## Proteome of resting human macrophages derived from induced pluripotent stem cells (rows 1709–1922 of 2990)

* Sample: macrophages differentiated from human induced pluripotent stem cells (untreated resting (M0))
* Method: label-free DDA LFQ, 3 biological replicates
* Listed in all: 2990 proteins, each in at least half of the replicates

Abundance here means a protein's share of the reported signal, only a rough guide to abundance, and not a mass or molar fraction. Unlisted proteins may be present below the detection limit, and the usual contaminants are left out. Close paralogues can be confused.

Rank	Gene	Protein id	Description	Abundance (ppm)
1709	SNAP29	O95721	Synaptosomal-associated protein 29	44
1710	CDC5L	Q99459	Cell division cycle 5-like protein	44
1711	PGRMC1	O00264	Membrane-associated progesterone receptor component 1	44
1712	USP15	Q9Y4E8	Ubiquitin carboxyl-terminal hydrolase 15	43
1713	WDR91	A4D1P6	WD repeat-containing protein 91	43
1714	ADI1	Q9BV57	Acireductone dioxygenase	43
1715	FKBP10	Q96AY3	Peptidyl-prolyl cis-trans isomerase FKBP10	43
1716	NHERF1	O14745	Na(+)/H(+) exchange regulatory cofactor NHE-RF1	43
1717	TOP1	P11387	DNA topoisomerase 1	43
1718	PAFAH1B3	Q15102	Platelet-activating factor acetylhydrolase IB subunit alpha1	43
1719	PRPF6	O94906	Pre-mRNA-processing factor 6	43
1720	DNAJA2	O60884	DnaJ homolog subfamily A member 2	43
1721	VPS39	Q96JC1	Vam6/Vps39-like protein	43
1722	ARMT1	Q9H993	Damage-control phosphatase ARMT1	43
1723	STAT5A	P42229	Signal transducer and activator of transcription 5A	43
1724	PSMF1	Q92530	Proteasome inhibitor PI31 subunit	43
1725	SRP9	P49458	Signal recognition particle 9 kDa protein	43
1726	MOSPD2	Q8NHP6	Motile sperm domain-containing protein 2	43
1727	ZNF207	O43670	BUB3-interacting and GLEBS motif-containing protein ZNF207	43
1728	STX3	Q13277	Syntaxin-3	43
1729	WASH3P/WASH2P/WASHC1/…	C4AMC7	Putative WAS protein family homolog 3	43
1730	TRIM21	P19474	E3 ubiquitin-protein ligase TRIM21	43
1731	SAP18	O00422	Histone deacetylase complex subunit SAP18	43
1732	COPS5	Q92905	COP9 signalosome complex subunit 5	43
1733	SOAT1	P35610	Sterol O-acyltransferase 1	43
1734	CZIB	Q9NWV4	CXXC motif containing zinc binding protein	43
1735	NPTN	Q9Y639	Neuroplastin	43
1736	PPP6R3	Q5H9R7	Serine/threonine-protein phosphatase 6 regulatory subunit 3	42
1737	CTBP1	Q13363	C-terminal-binding protein 1	42
1738	SEL1L	Q9UBV2	Protein sel-1 homolog 1	42
1739	PIK3AP1	Q6ZUJ8	Phosphoinositide 3-kinase adapter protein 1	42
1740	ACBD3	Q9H3P7	Golgi resident protein GCP60	42
1741	EIF2A	Q9BY44	Eukaryotic translation initiation factor 2A	42
1742	BROX	Q5VW32	BRO1 domain-containing protein BROX	42
1743	KPNA3	O00505	Importin subunit alpha-4	42
1744	DAD1	P61803	Dolichyl-diphosphooligosaccharide--protein glycosyltransferase subunit DAD1	42
1745	ACAP2	Q15057	Arf-GAP with coiled-coil, ANK repeat and PH domain-containing protein 2	42
1746	STX8	Q9UNK0	Syntaxin-8	42
1747	TMEM41B	Q5BJD5	Transmembrane protein 41B	42
1748	ABHD16A	O95870	Phosphatidylserine lipase ABHD16A	41
1749	TTLL12	Q14166	Tubulin--tyrosine ligase-like protein 12	41
1750	LAMTOR5	O43504	Ragulator complex protein LAMTOR5	41
1751	WDFY1	Q8IWB7	WD repeat and FYVE domain-containing protein 1	41
1752	EDF1	O60869	Endothelial differentiation-related factor 1	41
1753	BID	P55957	BH3-interacting domain death agonist	41
1754	GLG1	Q92896	Golgi apparatus protein 1	41
1755	OXR1	Q8N573	Oxidation resistance protein 1	41
1756	RNASE6	Q93091	Ribonuclease K6	41
1757	PRRC2C	Q9Y520	Protein PRRC2C	41
1758	EIF2B2	P49770	Translation initiation factor eIF2B subunit beta	41
1759	PXN	P49023	Paxillin	41
1760	MTPN	P58546	Myotrophin	41
1761	ARHGAP10	A1A4S6	Rho GTPase-activating protein 10	41
1762	GIT2	Q14161	ARF GTPase-activating protein GIT2	41
1763	SGTA	O43765	Small glutamine-rich tetratricopeptide repeat-containing protein alpha	41
1764	ZC3HAV1	Q7Z2W4	Zinc finger CCCH-type antiviral protein 1	41
1765	LSM8	O95777	U6 snRNA-associated Sm-like protein LSm8	41
1766	ABHD14B	Q96IU4	Putative protein-lysine deacylase ABHD14B	41
1767	PGP	A6NDG6	Glycerol-3-phosphate phosphatase	41
1768	MCTS1	Q9ULC4	Malignant T-cell-amplified sequence 1	41
1769	ARHGAP17	Q68EM7	Rho GTPase-activating protein 17	41
1770	ENOPH1	Q9UHY7	Enolase-phosphatase E1	41
1771	GALNT2	Q10471	Polypeptide N-acetylgalactosaminyltransferase 2	41
1772	BPNT1	O95861	3'(2'),5'-bisphosphate nucleotidase 1	41
1773	COPS2	P61201	COP9 signalosome complex subunit 2	41
1774	NECTIN2	Q92692	Nectin-2	41
1775	ECHDC1	Q9NTX5	Ethylmalonyl-CoA decarboxylase	40
1776	TM9SF2	Q99805	Transmembrane 9 superfamily member 2	40
1777	NME3	Q13232	Nucleoside diphosphate kinase 3	40
1778	EIF3K	Q9UBQ5	Eukaryotic translation initiation factor 3 subunit K	40
1779	ADSL	P30566	Adenylosuccinate lyase	40
1780	WNK1	Q9H4A3	Serine/threonine-protein kinase WNK1	40
1781	PAIP1	Q9H074	Polyadenylate-binding protein-interacting protein 1	40
1782	MTHFR	P42898	Methylenetetrahydrofolate reductase (NADPH)	40
1783	TM9SF4	Q92544	Transmembrane 9 superfamily member 4	40
1784	TOP2B	Q02880	DNA topoisomerase 2-beta	40
1785	SNX17	Q15036	Sorting nexin-17	40
1786	NDUFB9	Q9Y6M9	NADH dehydrogenase [ubiquinone] 1 beta subcomplex subunit 9	40
1787	ARL3	P36405	ADP-ribosylation factor-like protein 3	40
1788	SF3A2	Q15428	Splicing factor 3A subunit 2	40
1789	KIAA0930	Q6ICG6	Uncharacterized protein KIAA0930	39
1790	EXOC2	Q96KP1	Exocyst complex component 2	39
1791	MINK1	Q8N4C8	Misshapen-like kinase 1	39
1792	F11R	Q9Y624	Junctional adhesion molecule A	39
1793	AK1	P00568	Adenylate kinase isoenzyme 1	39
1794	TKFC	Q3LXA3	Triokinase/FMN cyclase	39
1795	OAT	P04181	Ornithine aminotransferase, mitochondrial	39
1796	PTCD3	Q96EY7	Small ribosomal subunit protein mS39	39
1797	ME1	P48163	NADP-dependent malic enzyme	39
1798	PRKAG1	P54619	5'-AMP-activated protein kinase subunit gamma-1	39
1799	RAB42	Q8N4Z0	Ras-related protein Rab-42	39
1800	COASY	Q13057	Bifunctional coenzyme A synthase	39
1801	LACTB2	Q53H82	Endoribonuclease LACTB2	39
1802	IPO9	Q96P70	Importin-9	39
1803	TNFAIP8	O95379	Tumor necrosis factor alpha-induced protein 8	39
1804	PURB	Q96QR8	Transcriptional regulator protein Pur-beta	39
1805	DENND10/DENND10P1	Q8TCE6	DENN domain-containing protein 10	38
1806	PPM1G	O15355	Protein phosphatase 1G	38
1807	PIK3R1	P27986	Phosphatidylinositol 3-kinase regulatory subunit alpha	38
1808	PGM1	P36871	Phosphoglucomutase-1	38
1809	APIP	Q96GX9	Methylthioribulose-1-phosphate dehydratase	38
1810	CYP51A1	Q16850	Lanosterol 14-alpha demethylase	38
1811	NUMB	P49757	Protein numb homolog	38
1812	PSTPIP1	O43586	Proline-serine-threonine phosphatase-interacting protein 1	38
1813	MGLL	Q99685	Monoglyceride lipase	38
1814	ARHGAP45	Q92619	Rho GTPase-activating protein 45	38
1815	SULT1A1	P50225	Sulfotransferase 1A1	38
1816	MYG1	Q9HB07	MYG1 exonuclease	38
1817	EIF2B1	Q14232	Translation initiation factor eIF2B subunit alpha	38
1818	TP53I11	E9PIK4	Tumor protein p53-inducible protein 11	38
1819	SPN	P16150	Leukosialin	37
1820	COPS4	Q9BT78	COP9 signalosome complex subunit 4	37
1821	IDE	P14735	Insulin-degrading enzyme	37
1822	EVI2B	P34910	Protein EVI2B	37
1823	FN1	P02751	Fibronectin	37
1824	EXOC5	O00471	Exocyst complex component 5	37
1825	TNFAIP8L2	Q6P589	Tumor necrosis factor alpha-induced protein 8-like protein 2	37
1826	ALDH18A1	P54886	Delta-1-pyrroline-5-carboxylate synthase	37
1827	IDH3G	P51553	Isocitrate dehydrogenase [NAD] subunit gamma, mitochondrial	37
1828	VPS41	P49754	Vacuolar protein sorting-associated protein 41 homolog	37
1829	BOLA2	Q9H3K6	BolA-like protein 2	37
1830	NEMF	O60524	Ribosome quality control complex subunit NEMF	37
1831	IFITM3/IFITM1/IFITM2	Q01628	Interferon-induced transmembrane protein 3	37
1832	NT5C2	P49902	Cytosolic purine 5'-nucleotidase	37
1833	LSS	P48449	Lanosterol synthase	37
1834	NUP160	Q12769	Nuclear pore complex protein Nup160	37
1835	FCGRT	P55899	IgG receptor FcRn large subunit p51	37
1836	CUL1	Q13616	Cullin-1	37
1837	CCDC124	Q96CT7	Coiled-coil domain-containing protein 124	37
1838	SORD	Q00796	Sorbitol dehydrogenase	37
1839	PPIL1	Q9Y3C6	Peptidyl-prolyl cis-trans isomerase-like 1	36
1840	PLXDC2	Q6UX71	Plexin domain-containing protein 2	36
1841	AP1S2	P56377	AP-1 complex subunit sigma-2	36
1842	KPNA1	P52294	Importin subunit alpha-5	36
1843	RPS6KA3	P51812	Ribosomal protein S6 kinase alpha-3	36
1844	IRF5	Q13568	Interferon regulatory factor 5	36
1845	SEC62	Q99442	Translocation protein SEC62	36
1846	HGS	O14964	Hepatocyte growth factor-regulated tyrosine kinase substrate	36
1847	CHORDC1	Q9UHD1	Cysteine and histidine-rich domain-containing protein 1	36
1848	NRP2	O60462	Neuropilin-2	36
1849	EPS15L1	Q9UBC2	Epidermal growth factor receptor substrate 15-like 1	36
1850	P3H1	Q32P28	Prolyl 3-hydroxylase 1	36
1851	MRC1	P22897	Macrophage mannose receptor 1	36
1852	ARL1	P40616	ADP-ribosylation factor-like protein 1	36
1853	PPM1F	P49593	Protein phosphatase 1F	36
1854	GORASP2	Q9H8Y8	Golgi reassembly-stacking protein 2	36
1855	YTHDF3	Q7Z739	YTH domain-containing family protein 3	36
1856	MMUT	P22033	Methylmalonyl-CoA mutase, mitochondrial	36
1857	CARM1	Q86X55	Histone-arginine methyltransferase CARM1	36
1858	FUNDC2	Q9BWH2	FUN14 domain-containing protein 2	36
1859	UFD1	Q92890	Ubiquitin recognition factor in ER-associated degradation protein 1	36
1860	NNMT	P40261	Nicotinamide N-methyltransferase	36
1861	EIF3M	Q7L2H7	Eukaryotic translation initiation factor 3 subunit M	35
1862	CTNNA1	P35221	Catenin alpha-1	35
1863	NUP155	O75694	Nuclear pore complex protein Nup155	35
1864	HDHD5	Q9BXW7	Haloacid dehalogenase-like hydrolase domain-containing 5	35
1865	PNPLA6	Q8IY17	Patatin-like phospholipase domain-containing protein 6	35
1866	CLIP2	Q9UDT6	CAP-Gly domain-containing linker protein 2	35
1867	EXOC4	Q96A65	Exocyst complex component 4	35
1868	NRBP1	Q9UHY1	Nuclear receptor-binding protein	35
1869	TOR1AIP2	Q8NFQ8	Torsin-1A-interacting protein 2	35
1870	CHMP1B	Q7LBR1	Charged multivesicular body protein 1b	35
1871	PPP6C	O00743	Serine/threonine-protein phosphatase 6 catalytic subunit	35
1872	SMAP2	Q8WU79	Stromal membrane-associated protein 2	35
1873	NIPSNAP1	Q9BPW8	Protein NipSnap homolog 1	35
1874	SRSF6	Q13247	Serine/arginine-rich splicing factor 6	35
1875	DENR	O43583	Density-regulated protein	35
1876	PEX14	O75381	Peroxisomal membrane protein PEX14	35
1877	WFS1	O76024	Wolframin	35
1878	SLC12A6	Q9UHW9	Solute carrier family 12 member 6	35
1879	LARS2	Q15031	Leucine--tRNA ligase, mitochondrial	35
1880	GMPPB	Q9Y5P6	Mannose-1-phosphate guanylyltransferase catalytic subunit beta	35
1881	SRRM1	Q8IYB3	Serine/arginine repetitive matrix protein 1	35
1882	MRPL1	Q9BYD6	Large ribosomal subunit protein uL1m	35
1883	ARHGAP30	Q7Z6I6	Rho GTPase-activating protein 30	35
1884	PPP1CB	P62140	Serine/threonine-protein phosphatase PP1-beta catalytic subunit	35
1885	EIF1AX/EIF1AY	P47813	Eukaryotic translation initiation factor 1A, X-chromosomal	35
1886	VBP1	P61758	Prefoldin subunit 3	35
1887	PDE12	Q6L8Q7	2',5'-phosphodiesterase 12	35
1888	SH3KBP1	Q96B97	SH3 domain-containing kinase-binding protein 1	35
1889	ALDH2	P05091	Aldehyde dehydrogenase, mitochondrial	34
1890	CDC42BPB	Q9Y5S2	Serine/threonine-protein kinase MRCK beta	34
1891	ENO2	P09104	Gamma-enolase	34
1892	ACOT7	O00154	Cytosolic acyl coenzyme A thioester hydrolase	34
1893	IRGQ	Q8WZA9	Immunity-related GTPase family Q protein	34
1894	SETD3	Q86TU7	Actin-histidine N-methyltransferase	34
1895	ADSS2	P30520	Adenylosuccinate synthetase isozyme 2	34
1896	UQCR10	Q9UDW1	Cytochrome b-c1 complex subunit 9	34
1897	CD109	Q6YHK3	CD109 antigen	34
1898	NDUFA12	Q9UI09	NADH dehydrogenase [ubiquinone] 1 alpha subcomplex subunit 12	34
1899	XRN2	Q9H0D6	5'-3' exoribonuclease 2	34
1900	TNPO3	Q9Y5L0	Transportin-3	34
1901	GMPR2	Q9P2T1	GMP reductase 2	34
1902	COX7A2	P14406	Cytochrome c oxidase subunit 7A2, mitochondrial	34
1903	EDC4	Q6P2E9	Enhancer of mRNA-decapping protein 4	34
1904	PURA	Q00577	Transcriptional activator protein Pur-alpha	34
1905	SQLE	Q14534	Squalene monooxygenase	34
1906	NFKB1	P19838	Nuclear factor NF-kappa-B p105 subunit	34
1907	NDUFB11	Q9NX14	NADH dehydrogenase [ubiquinone] 1 beta subcomplex subunit 11, mitochondrial	34
1908	NDUFV3	P56181	NADH dehydrogenase [ubiquinone] flavoprotein 3, mitochondrial	34
1909	AP3S1	Q92572	AP-3 complex subunit sigma-1	34
1910	NOP2	P46087	28S rRNA (cytosine(4447)-C(5))-methyltransferase	34
1911	CTTN	Q14247	Src substrate cortactin	34
1912	CPT1A	P50416	Carnitine O-palmitoyltransferase 1, liver isoform	33
1913	INPPL1	O15357	Phosphatidylinositol 3,4,5-trisphosphate 5-phosphatase 2	33
1914	STAU1	O95793	Double-stranded RNA-binding protein Staufen homolog 1	33
1915	TUBG1/TUBG2	P23258	Tubulin gamma-1 chain	33
1916	NAA50	Q9GZZ1	N-alpha-acetyltransferase 50	33
1917	WDR44	Q5JSH3	WD repeat-containing protein 44	33
1918	PSME3	P61289	Proteasome activator complex subunit 3	33
1919	PDCD4	Q53EL6	Programmed cell death protein 4	33
1920	UROD	P06132	Uroporphyrinogen decarboxylase	33
1921	CASP3	P42574	Caspase-3	33
1922	AGA	P20933	N(4)-(beta-N-acetylglucosaminyl)-L-asparaginase	33